# CKB2 Casein kinase II subunit beta' in Saccharomyces cerevisiae [P38930]

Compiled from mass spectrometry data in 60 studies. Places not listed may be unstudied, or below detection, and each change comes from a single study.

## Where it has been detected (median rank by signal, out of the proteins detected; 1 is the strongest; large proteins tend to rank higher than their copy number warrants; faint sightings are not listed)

- cultured cells  rank 1400 of 3500 (53 studies, middle half 1200 to 1700)
- meiotic cells  rank 1300 of 2600 (1 study)

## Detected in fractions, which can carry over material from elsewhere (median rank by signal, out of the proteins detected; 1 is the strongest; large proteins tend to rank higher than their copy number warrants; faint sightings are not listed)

- cultured cells, vacuoles  rank 400 of 2000 (1 study)
- cultured cells, 78,000 g pellet  rank 690 of 2800 (1 study)
- cultured cells, 24,000 g pellet  rank 860 of 3400 (1 study)
- cultured cells, chromatin  rank 1200 of 4600 (1 study)
- cultured cells, 12,000 g pellet  rank 1100 of 3600 (1 study)

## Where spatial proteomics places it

- nucleus  yeast cells

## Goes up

- Saccharomyces cerevisiae chemostat cultures at dilution rate 0.2 per hour | nitrogen limitation (C/N 30) vs carbon limitation | 1.3× (n=2)
- Saccharomyces cerevisiae chemostat cultures at dilution rate 0.2 per hour | nitrogen limitation (C/N 50) vs carbon limitation | 1.4× (n=2)

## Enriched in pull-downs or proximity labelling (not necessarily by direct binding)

- pull-downs with DNA baits from soluble protein extracts of wild-type Saccharomyces cerevisiae cells | telomeric DNA bait vs control DNA bait pull-down | 2.6× (n=4)
- anti-GFP pull-downs from Saccharomyces cerevisiae cells | GFP-Psf2 pull-down vs untagged control, S phase | 3.8× (n=3)
- anti-GFP pull-downs from Saccharomyces cerevisiae cells expressing GFP, induced with galactose for 5 h | GFP-Mrp17 pull-down vs GFP alone | 2.3× (n=4)
- GFP-Trap pull-downs from baker's yeast cells | Utp18-GFP pull-down vs GFP alone, both with empty vector | quantified only in Utp18 ev (n=4)
- GFP-Trap pull-downs from baker's yeast cells | Utp18-GFP pull-down vs GFP alone, both with b2-DHFR clogger induced | quantified only in Utp18 clogger (n=4)

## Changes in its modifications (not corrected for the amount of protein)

- T12 phosphorylation (P38930): Saccharomyces cerevisiae wild-type cells grown in synthetic dextrose complete medium | nitrogen starvation vs exponential growth, wild type | 1.6× lower (n=6)